## Proteins co-purifying with mNeonGreen-tagged PFR assembly factor 1 versus soluble mNeonGreen in Trypanosoma brucei

The paraflagellar rod is a lattice-like structure that runs alongside the axoneme in the trypanosome flagellum. PFR assembly factor 1 (PFR-AF1, Tb927.10.8870) is a cytoplasmic protein needed to build it. Cultured Trypanosoma brucei cells expressing either PFR-AF1 fused to mNeonGreen or soluble mNeonGreen alone were lysed in mild detergent, and the tagged proteins were captured with an mNeonGreen nanobody trap. Proteins recovered with the fusion were compared with those recovered with the tag alone.

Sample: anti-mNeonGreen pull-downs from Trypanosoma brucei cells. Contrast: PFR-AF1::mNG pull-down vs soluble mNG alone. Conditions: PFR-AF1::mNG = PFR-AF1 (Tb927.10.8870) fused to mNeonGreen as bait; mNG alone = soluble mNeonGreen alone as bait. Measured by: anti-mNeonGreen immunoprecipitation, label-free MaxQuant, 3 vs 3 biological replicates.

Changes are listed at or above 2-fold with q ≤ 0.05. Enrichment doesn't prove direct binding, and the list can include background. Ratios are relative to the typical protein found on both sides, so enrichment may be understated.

Of 166 proteins compared, 2 were enriched.

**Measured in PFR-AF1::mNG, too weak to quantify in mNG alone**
Symbol	Description	Replicates detected
Tb10.6k15.1620	Uncharacterized protein	3/3
Tb927.7.1360	Uncharacterized protein	3/3

Tb927.7.1360, an uncharacterized protein, was recovered only with the PFR-AF1 fusion and not with mNeonGreen alone, which marks it as a likely binding partner of the assembly factor.